## Nebl Nebulette in Rattus norvegicus

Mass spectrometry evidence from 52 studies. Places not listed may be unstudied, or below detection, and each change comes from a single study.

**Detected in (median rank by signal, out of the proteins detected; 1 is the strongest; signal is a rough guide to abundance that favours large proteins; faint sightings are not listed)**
atrial cardiomyocytes  rank 90 of 4400 (1 study)
primitive heart tube  rank 120 of 7100 (1 study)
heart  rank 180 of 3200 (10 studies, middle half 110 to 280)
heart left ventricle  rank 230 of 3300 (5 studies, 48 to 1200)
cardiomyocyte-neuron co-culture  rank 220 of 2500 (1 study)
lung  rank 890 of 7600 (2 studies, 870 to 900)
right ventricle  rank 810 of 5300 (1 study)
left atrium  rank 900 of 5600 (1 study)
right atrium  rank 1100 of 5700 (1 study)
hippocampus  rank 900 of 3600 (8 studies, middle half 580 to 1400)
cardiomyocytes  rank 1000 of 4000 (3 studies, 210 to 1100)
cerebral cortex  rank 1000 of 3900 (1 study)
left ventricle  rank 1200 of 5400 (1 study)
ependymal cells  rank 600 of 1100 (1 study)
trigeminal ganglion  rank 1300 of 4800 (1 study)
visual cortex  rank 810 of 1900 (1 study)
medial prefrontal cortex  rank 1300 of 4500 (1 study)
frontal cortex  rank 1400 of 4800 (1 study)
neocortex  rank 1100 of 3300 (1 study)
neurointermediate lobe of pituitary  rank 2100 of 7000 (1 study)
nucleus accumbens  rank 2100 of 5900 (2 studies, 1600 to 2600)
cerebellar white matter  rank 2000 of 4900 (1 study)
spinal cord  rank 2400 of 6700 (2 studies, 2300 to 2500)
brain  rank 1900 of 3900 (3 studies)
medial amygdala  rank 2000 of 4500 (1 study)
cerebellum molecular layer  rank 2700 of 5100 (1 study)
glomerulus  rank 3000 of 6200 (1 study)
kidney  rank 3400 of 7300 (3 studies, 2400 to 4800)
cortical neurons  rank 3000 of 4700 (1 study)
INS-1E cells  rank 4600 of 10000 (1 study)

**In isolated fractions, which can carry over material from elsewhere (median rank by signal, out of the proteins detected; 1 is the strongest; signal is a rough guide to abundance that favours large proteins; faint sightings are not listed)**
right ventricle, mitochondria  rank 390 of 2500 (1 study)

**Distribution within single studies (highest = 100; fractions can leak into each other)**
lung 100, kidney 15
fractions of INS-1E cells: cytoplasm 100, whole 58, nucleus 11, membranes 7

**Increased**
heart primordia of Wistar rat embryos at embryonic day 10.0; after vs before heartbeat initiation at E10.0: 3.3x (n=3)

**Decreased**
rat INS-1E insulinoma cells; palmitate 0.4 mM (24 h) vs untreated: 1.5x (n=2)
neonatal rat ventricular myocytes in culture; Tbx18 transduction vs GFP transduction: 1.8x (n=5)

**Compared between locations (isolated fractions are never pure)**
Rattus norvegicus INS-1E cells; membrane fraction vs total lysate: 9.2x lower (n=3)
Rattus norvegicus INS-1E cells; nucleus vs total lysate: 4.7x lower (n=3)
Rattus norvegicus; tubules vs glomeruli, after ex vivo perifusion: 5.6x lower (n=3)
Rattus norvegicus; lung vs kidney: 6.2x higher (n=4)